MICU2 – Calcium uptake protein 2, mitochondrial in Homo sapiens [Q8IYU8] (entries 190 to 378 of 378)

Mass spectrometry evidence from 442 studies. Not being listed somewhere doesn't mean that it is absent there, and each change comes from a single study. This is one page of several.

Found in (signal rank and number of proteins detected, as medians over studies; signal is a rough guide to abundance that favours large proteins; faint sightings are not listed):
- urothelial cells (Homo sapiens with BK polyomavirus)	rank 4200 of 7500 (1 study)
- pancreatic cancer cells	rank 4100 of 7000 (2 studies, 4000 to 4200)
- MCF7 and T47D cells	rank 4200 of 7400 (1 study)
- OCI-AML3 cells	rank 3800 of 6000 (1 study)
- SK-OV-3 cells	rank 3400 of 4800 (1 study)
- SK-MEL-147 cells	rank 4300 of 8000 (1 study)
- tumor pericytes	rank 3600 of 5600 (1 study)
- lung adenocarcinoma cells	rank 4100 of 7100 (2 studies, 2800 to 5400)
- MRC-5 cells	rank 3800 of 5900 (1 study)
- MRC-5 cells (Homo sapiens with Simian adenovirus Y25 with Severe acute respiratory syndrome coronavirus 2)	rank 3800 of 5900 (1 study)
- U937 cells	rank 4200 of 7300 (1 study)
- AGS cells	rank 4000 of 6500 (2 studies, 3600 to 4300)
- cultured adipocytes	rank 3800 of 6000 (1 study)
- A549 cells (Homo sapiens with Simian adenovirus Y25 with Severe acute respiratory syndrome coronavirus 2)	rank 4000 of 6400 (1 study)
- pericytes (Homo sapiens with Severe acute respiratory syndrome coronavirus 2)	rank 4000 of 6500 (1 study)
- prostate cancer cells	rank 4500 of 8400 (2 studies, 4000 to 5000)
- HaCaT cells	rank 4200 of 7100 (4 studies, 2600 to 4500)
- HL-60 cells	rank 3800 of 5900 (1 study)
- peripheral blood mononuclear cells	rank 3900 of 6300 (3 studies, 3400 to 4000)
- LPS141 cells	rank 4100 of 6600 (1 study)
- U251 cells	rank 3700 of 5400 (1 study)
- LM3 cells	rank 3600 of 5300 (1 study)
- BT-549 cells	rank 4400 of 7500 (1 study)
- pericytes (Homo sapiens with Human immunodeficiency virus 1 with Severe acute respiratory syndrome coronavirus 2)	rank 4100 of 6500 (1 study)
- bronchial epithelial cells (Homo sapiens with Severe acute respiratory syndrome-related coronavirus)	rank 3700 of 5400 (1 study)
- SUM159PT cells	rank 4000 of 6400 (2 studies, 3800 to 4200)
- bronchial epithelial cells	rank 3700 of 5500 (1 study)
- colorectal tumor	rank 4500 of 8000 (2 studies, 4000 to 5100)
- SK-N-BE(2) cells	rank 3900 of 6000 (1 study)
- ovarian tumor	rank 4300 of 7300 (3 studies, 4000 to 4400)
- bronchial epithelial cells (Homo sapiens with Severe acute respiratory syndrome coronavirus 2)	rank 3700 of 5400 (1 study)
- A673 cells	rank 4000 of 6300 (1 study)
- HT-29 cells	rank 4600 of 8300 (4 studies, 1900 to 5500)
- Huh7 cells	rank 4400 of 7400 (9 studies, middle half 4200 to 4600)
- SW1463 cells	rank 4700 of 8600 (1 study)
- THP-1 cells	rank 4100 of 6400 (1 study)
- glioblastoma cells	rank 4800 of 8700 (2 studies, 4000 to 5500)
- HepG2 cells	rank 4600 of 8000 (10 studies, middle half 3300 to 4800)
- colon goblet cells	rank 4200 of 6800 (1 study)
- astrocytes (Homo sapiens with Human immunodeficiency virus 1 with Severe acute respiratory syndrome coronavirus 2)	rank 3800 of 5600 (1 study)
- MM.1S cells	rank 3900 of 5900 (5 studies, 2300 to 5500)
- KBM-7 cells	rank 4400 of 7500 (1 study)
- lung tumor	rank 4200 of 6600 (3 studies, 3100 to 4400)
- Jurkat cells	rank 4600 of 8100 (4 studies, 3800 to 5700)
- Ishikawa cells	rank 4200 of 6800 (1 study)
- cultured breast cell line	rank 4300 of 6900 (1 study)
- endothelial colony forming cells	rank 4700 of 8300 (1 study)
- SK-MEL-2 cells	rank 4600 of 8000 (1 study)
- HaCaT cells (Homo sapiens with Human alphaherpesvirus 1)	rank 3900 of 5800 (1 study)
- PL-21 cells	rank 3900 of 5700 (1 study)
- 293T cells	rank 4500 of 7600 (1 study)
- HUVEC	rank 4500 of 7500 (4 studies, 3300 to 5900)
- astrocytes	rank 3900 of 5600 (1 study)
- MV4-11 cells	rank 4800 of 8400 (2 studies, 4700 to 4900)
- SU.86.86 cells	rank 4700 of 7900 (1 study)
- OVCAR-3 cells	rank 4900 of 8700 (2 studies, 4100 to 5700)
- metastatic pancreatic ductal adenocarcinoma tumor	rank 4400 of 7000 (1 study)
- H441 cells	rank 4600 of 7600 (1 study)
- articular chondrocytes	rank 4500 of 7200 (1 study)
- 293T cells (Homo sapiens with Severe acute respiratory syndrome coronavirus 2)	rank 4600 of 7600 (1 study)
- TEX cells	rank 4400 of 6800 (1 study)
- fibroblasts (Homo sapiens with human cytomegalovirus)	rank 4400 of 6600 (1 study)
- SW480 cells	rank 5000 of 8500 (3 studies, 3600 to 5600)
- A431 cells	rank 4800 of 8000 (2 studies, 4800 to 4900)
- HFFF-TERT fibroblasts	rank 4600 of 7000 (1 study)
- cultured cancer cells	rank 5000 of 8300 (1 study)
- NB1 cells	rank 5000 of 8300 (2 studies, 4500 to 5500)
- PC-3 cells	rank 5200 of 9000 (1 study)
- synovial membrane	rank 4600 of 7000 (1 study)
- U1 cells (Homo sapiens with Human immunodeficiency virus 1)	rank 4400 of 6400 (1 study)
- MEL202 R625G-DEG cells	rank 4900 of 7900 (1 study)
- liver metastasis	rank 4600 of 7000 (1 study)
- skin fibroblasts	rank 4800 of 7300 (2 studies, 3500 to 6000)
- colon organoids	rank 4800 of 7400 (1 study)
- HFFF-TERT fibroblasts (Homo sapiens with Vaccinia virus)	rank 4700 of 7200 (1 study)
- Huh7 cells (Homo sapiens with Severe acute respiratory syndrome coronavirus 2)	rank 4800 of 7600 (1 study)
- kidney tubular epithelial cells	rank 5300 of 9200 (1 study)
- MCF10A cells	rank 4800 of 7400 (3 studies, 4200 to 4900)
- lung	rank 5500 of 9800 (2 studies, 5200 to 5800)
- U-87 MG cells	rank 5000 of 7900 (2 studies, 4700 to 5200)
- Huh7 cells (Homo sapiens with MERS coronavirus)	rank 4700 of 6900 (1 study)
- SH-SY5Y cells	rank 5200 of 8400 (7 studies, 4400 to 6600)
- osteoblasts	rank 4800 of 7100 (1 study)
- bone marrow mesenchymal stem cells	rank 4800 of 7100 (1 study)
- NCI-H2030 cells	rank 5100 of 7900 (1 study)
- liver sinusoidal endothelial cells	rank 4700 of 6800 (1 study)
- iPSC-derived retinal pigment epithelium	rank 5000 of 7600 (1 study)
- cardiac endothelial cells	rank 5400 of 8400 (1 study)
- iPSC-derived dopaminergic neurons	rank 5500 of 8800 (1 study)
- OCI-Ly1 cells	rank 5200 of 7900 (1 study)
- lymphoma cell lines	rank 5700 of 9100 (1 study)
- PANC-1 cells	rank 5300 of 7800 (3 studies, 3800 to 5300)
- mobilized peripheral blood CD34+ cells	rank 5500 of 8300 (1 study)
- D283 Med cells	rank 6000 of 9600 (1 study)
- aortic endothelial cells	rank 5700 of 8600 (1 study)
- liver endothelial cells	rank 5700 of 8400 (1 study)
- blood outgrowth endothelial cells	rank 5700 of 8300 (1 study)
- lung endothelial cells	rank 5900 of 8500 (1 study)
- kidney endothelial cells	rank 5900 of 8500 (1 study)
- SNU-C5 cells (Homo sapiens with Escherichia coli)	rank 6300 of 9100 (1 study)

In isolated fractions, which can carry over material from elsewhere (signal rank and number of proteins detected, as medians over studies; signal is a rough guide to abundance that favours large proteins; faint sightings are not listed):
- HAP1 cells, mitochondria	rank 800 of 2700 (1 study)
- HEK293 cells, mitochondria	rank 1100 of 4900 (2 studies, 590 to 1600)
- glioblastoma cells, mitochondria-associated membranes	rank 1400 of 7500 (1 study)
- RPE1 cells, chromatin	rank 1100 of 4600 (1 study)

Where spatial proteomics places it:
- mitochondrion	U2OS cells, NCI-H1568 cells, NCI-H1975 cells, NCI-H2009 cells, NCI-H727 cells, Flp-In 293 cells, MRC-5 cells, HFFF2 cells, HEK293 cells, SGBS adipocytes, iNeurons, A549 cells

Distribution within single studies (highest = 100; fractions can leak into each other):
- biliary tract cancer cell lines 100, central nervous system cancer cell lines 55, kidney cancer cell lines 55, thyroid cancer cells 52, down to haematopoietic and lymphoid cancer cell lines 21
- HCC2157 cells 100, MDA-MB-468 cells 59, MDA-MB-231 cells 58, MDA-MB-453 cells 57, down to HCC1599 cells 43
- foreskin fibroblasts 100, induced pluripotent stem cells 54, embryoid bodies 40
- TMD5 cells 100, COG-LL-394h cells 94, NALM-6 cells 91, MHH-CALL-4 cells 79, down to Jurkat cells 45
- TT cells 100, SU.86.86 cells 75, KYSE-270 cells 33, COR-L24 cells 21
- HuH-1 cells 100, PH5CH hepatocytes 80, Huh7 cells 80, Hep3B cells 67, down to SNU-387 cells 18
- NCI-H1975 cells 100, MCF7 cells 93, BLM cells 70, SK-MEL-147 cells 59, down to Jurkat cells 29
- HPAC cells 100, AsPC-1 cells 90, MIA PaCa-2 cells 59, PANC-1 cells 38, down to SW1990 cells 19
- HuH-1 cells 100, Huh7 cells 80, PH5CH cells 79, Hep3B cells 67, down to SNU-387 cells 17
- astrocytes membranes 100, GIN8 cells membranes 62, GIN28 cells membranes 49
- NOMO-1 cells 100, MOLM-16 cells 35, K562 cells 29
- fractions of MDA-MB-231 cells: motile vesicles 100, blebbisomes 73, large extracellular vesicles 28, small extracellular vesicles 6

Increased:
- osteogenic induction for 14 days vs growth medium (day 0), mock control cells, in human ASC/TERT1 adipose-derived mesenchymal stem cells carrying an empty vector: 2x (n=3)
- FBL knockdown vs scrambled control, 96 h, in cultured human cells: 1.4x (n=3)
- 5 µM FRB44 vs untreated, in patient-derived GNS166 glioma stem cells cultured as adherent neural stem cell cultures: 1.7x (n=4)
- YME1L siRNA vs control siRNA, in wild type, in mitochondria isolated from human HEK293 cells: 1.5x (n=3)
- chronic heat stress 39 °C for 4 days vs 37 °C, wild type, in human HEK293T cells: 1.7x (n=3)
- replicative senescent vs proliferative, in NP-40-insoluble fraction of human IMR90 lung fibroblasts: 1.5x (n=4)
- day 17 of differentiation vs day 0 iPSCs, in human Ff-I01 iPSCs differentiated into hepatocyte-like cells in 2D culture: 1.6x (n=2)
- day 21 of differentiation vs day 0 iPSCs, in human Ff-I01 iPSCs differentiated into hepatocyte-like cells in 2D culture: 1.6x (n=3)
- apical-out suspension culture vs Matrigel culture, both in differentiation medium for 6 days, in human jejunal enteroids derived from adult stem cells: 2x (n=4)
- differentiation day 2 (48 h) vs proliferating myoblasts (day -1), in immortalized human KM155C25 skeletal muscle satellite cells: 1.3x (n=3)
- differentiation day 3 (72 h) vs proliferating myoblasts (day -1), in immortalized human KM155C25 skeletal muscle satellite cells: 1.6x (n=3)
- differentiation day 4 (96 h) vs proliferating myoblasts (day -1), in immortalized human KM155C25 skeletal muscle satellite cells: 1.7x (n=3)
- co-culture with neural progenitor cells vs spheroids alone, in human MCF-7 breast cancer cells FACS-sorted from 3D spheroids: 1.3x (n=4)
- IGF1 supplementation vs none, day 8 of differentiation, in primary human myotubes differentiated in culture from skeletal muscle myoblasts in serum-free medium: 1.9x (n=4)
- IGF1 supplementation vs none, day 9 of differentiation, in primary human myotubes differentiated in culture from skeletal muscle myoblasts in serum-free medium: 1.9x (n=4)
- IGF1 supplementation vs none, day 10 of differentiation, in primary human myotubes differentiated in culture from skeletal muscle myoblasts in serum-free medium: 1.5x (n=4)
- day 10 vs day 1 of differentiation, with IGF1, in primary human myotubes differentiated in culture from skeletal muscle myoblasts in serum-free medium: 2.4x (n=4)
- radioresistant OE33R vs parental radiosensitive OE33P, in human OE33 oesophageal adenocarcinoma cells: 1.7x (n=4)
- day 59 duct-like organoids vs day 13 pancreatic progenitors, in pancreatic cells differentiated in vitro from human embryonic stem cell line HUES8: 1.4x (n=3)
- 10 µM TBBPS vs DMSO (8 days), in in vitro differentiated human SGBS adipocytes: 1.6x (n=4)
- PMA-differentiated M0 macrophages vs undifferentiated THP-1 monocytes, in PMA-differentiated human THP-1 macrophages vs human THP-1 cells: 1.8x (n=3)
- TBXT-inhibiting DARPin D4 vs control DARPin E3_5, both with non-targeting sgRNA, in human UM-Chor1 chordoma cells expressing Cas9: 1.6x (n=3)
- reconditioning with whole blood vs decellularized, in tissue-engineered human veins: 2.6x (n=15)

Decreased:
- 22Rv1 prostate cancer cells vs benign RWPE-1 cells, both in MEM, in human 22Rv1 prostate cancer cells vs human RWPE-1 benign prostate epithelial cells: 1.9x (n=3)
- p53 and p62 double knockdown vs control shRNA, in cultured human cancer cells carrying mutant p53 R273H: 1.5x (n=2)
- ATP5MG-tFT expression vs no fusion protein, in human HEK293 Flp-In T-REx cells: 1.6x (n=4)
- ATP5MG-tFT vs ILE-Deg-tFT expression, in human HEK293 Flp-In T-REx cells: 1.9x (n=4)
- MFN2 knockout vs wild type, in human HEK293 cells: 1.6x (n=5)
- doxycycline-induced wild-type AFG3L2 vs uninduced (DMSO), in human HEK cells with inducible His-tagged AFG3L2: 2.1x (n=5)
- doxycycline-induced SPG7 E409Q vs uninduced (DMSO), in human HEK cells with inducible His-tagged SPG7: 1.5x (n=5)
- 25 µM mitragynine (24 h) vs DMSO vehicle, in human HT-29 colorectal adenocarcinoma cells: 1.9x (n=5)
- 50 µM mitragynine (24 h) vs DMSO vehicle, in human HT-29 colorectal adenocarcinoma cells: 2.1x (n=5)
- Ngn2-induced neurons (18 days) vs hiPSCs, in human hiPSC-derived Ngn2-induced neurons vs human hiPSCs: 4.2x (n=2)
- day 8 vs day 0 of neuronal differentiation, in H9 human embryonic stem cells differentiating into induced neurons by NGN2 induction: 1.4x (n=2)
- day 10 vs day 0 of neuronal differentiation, in H9 human embryonic stem cells differentiating into induced neurons by NGN2 induction: 1.4x (n=2)
- day 12 vs day 0 of neuronal differentiation, in H9 human embryonic stem cells differentiating into induced neurons by NGN2 induction: 1.4x (n=2)
- day 7 of neuronal induction vs undifferentiated iPSCs, in human iPSC-derived cells carrying doxycycline-inducible NGN2, cultured feeder-free: 2.4x (n=3)
- day 14 of neuronal induction vs undifferentiated iPSCs, in human iPSC-derived cells carrying doxycycline-inducible NGN2, cultured feeder-free: 2.3x (n=3)
- iPSC 201B7 vs parental dermal fibroblasts, in human induced pluripotent stem cells 201B7 vs human dermal fibroblasts HDF1388 in culture: 1.6x (n=3)
- day 7 of neuronal differentiation vs undifferentiated iPSCs, in human KOLF2.1J iPSCs differentiated into neurons in culture: 2.2x (n=5)
- day 21 of neuronal differentiation vs undifferentiated iPSCs, in human KOLF2.1J iPSCs differentiated into neurons in culture: 2.5x (n=5)
- LNCaP prostate cancer cells vs benign RWPE-1 cells, both in MEM, in human LNCaP prostate cancer cells vs human RWPE-1 benign prostate epithelial cells: 1.9x (n=3)
- squamous cell carcinoma vs adenocarcinoma, in early-stage non-small cell lung cancer tumours: 1.3x (n=32)
- large cell neuroendocrine carcinoma vs adenocarcinoma, in early-stage non-small cell lung cancer tumours: 1.4x (n=10)
- long-term estrogen-deprived (LTED) vs parental, both serum-starved and unstimulated, in human MCF7 breast cancer cells: 1.8x (n=3)
- PC3 prostate cancer cells vs benign RWPE-1 cells, both in MEM, in human PC3 prostate cancer cells vs human RWPE-1 benign prostate epithelial cells: 2.3x (n=3)
- palbociclib alone (enlarged) vs palbociclib plus Torin1 for 6 days, in human RPE1 cells arrested in G1 with palbociclib: 1.6x (n=3)
- 3% FBS vs 10% FBS, both with retinoic acid for 6 days, in human SH-SY5Y neuroblastoma cells: quantified only in high RA d6 (n=3)
- Semliki Forest virus infection vs mock, in human THP-1 cells: 1.6x (n=4)

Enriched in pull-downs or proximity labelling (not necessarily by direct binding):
- FLAG-SPSB1 pull-down vs empty vector pull-down, in anti-FLAG pull-downs from human 293FT cells: 7.4x (n=4)
- HA-SARS-CoV ORF9b pull-down vs control pull-down, in anti-HA pull-downs from human A549 cells expressing HA-tagged viral proteins: 2x (n=4)
- LNA phosphorothioate SSO pull-down vs beads alone, in streptavidin bead pull-downs from lysates of differentiated human KM571 muscle cells: quantified only in LNA SSO (n=3)
- 2'MOE phosphorothioate SSO pull-down vs beads alone, in streptavidin bead pull-downs from lysates of differentiated human KM571 muscle cells: quantified only in 2'MOE SSO (n=3)
- tcDNA TSB-T3 pull-down vs beads alone, in streptavidin bead pull-downs from lysates of differentiated human KM571 muscle cells: quantified only in tcDNA TSB-T3 (n=3)
- SLC6A8 wild-type pull-down vs GFP alone, in Strep-Tactin pull-downs from human HEK293 Jump-In cells expressing Strep-HA tagged bait: 12x (n=2)
- FLAG-TOM20 pull-down vs control pull-down, in anti-FLAG pull-downs of mitochondria from human HEK293 Flp-In T-REx cells: 2.6x (n=4)
- HA-ALR pull-down vs mock pull-down, in anti-HA immunoprecipitates from human HEK293 Flp-In T-REx cells lysed under native conditions: quantified only in ALR-HA (n=4)
- HA-ALR pull-down vs mock pull-down, in anti-HA immunoprecipitates from human HEK293 Flp-In T-REx cells lysed under denaturing conditions: quantified only in ALR-HA (n=4)
- MIA40-Strep pull-down vs mock control pull-down, in Strep pull-downs from human HEK Flp-In T-REx cells expressing MIA40-Strep vs Strep pull-downs from human HEK Flp-In T-REx cells expressing no bait (mock): quantified only in MIA40-Strep (n=8)
- CPOX-HA pull-down vs mock, in anti-HA pull-downs from human HEK293 cells: quantified only in CPOX-HA (n=4)
- FLAG-USP19 pull-down vs FLAG-MXRA8 pull-down, in anti-FLAG pull-downs from human HEK293T cells: 2.4x (n=4)
- TOMM22-FLAG pull-down vs empty vector pull-down, both after tBu-PhoX crosslinking, in anti-FLAG pull-downs from mitochondria of human HEK293T cells: 4.5x (n=5)
- AFG3L2-His pull-down vs cells without His-tagged bait, in anti-His pull-downs from human HEK293T Flp-In T-REx cells after DSP cross-linking and digitonin lysis: 2.3x (n=4)
- AFG3L2 E408Q-His pull-down vs cells without His-tagged bait, in anti-His pull-downs from human HEK293T Flp-In T-REx cells after DSP cross-linking and digitonin lysis: 2.9x (n=4)

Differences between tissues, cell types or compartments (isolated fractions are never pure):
- nucleus vs cytosol, resting cells, in Homo sapiens CD4+ T cells: 3.2x higher (n=3)
- membrane/organelle fraction vs cytosol, resting cells, in Homo sapiens CD4+ T cells: 3.4x higher (n=3)
- FOXJ1-positive vs FOXJ1-negative epithelium, in laser-microdissected epithelial cells from human fallopian tube lesions and high-grade serous carcinoma: 1.7x higher (n=25)
- fibroblasts vs iPSCs, in Homo sapiens: 1.9x higher (n=3)
- microsomes vs cell lysate, in human HEK293T cells expressing cleavable epitope-tagged REEP5: 2.4x lower (n=3)
- hepatic stellate cells vs hepatocytes, in Homo sapiens: quantified only in Stellate cells (n=3)
- MoVes vs small EVs, in extracellular vesicles from human MDA-MB-231 breast cancer cells: 17x higher (n=3)
- fibroblast-like synoviocytes vs mesenchymal stromal cells, in Homo sapiens: 1.6x higher (n=5)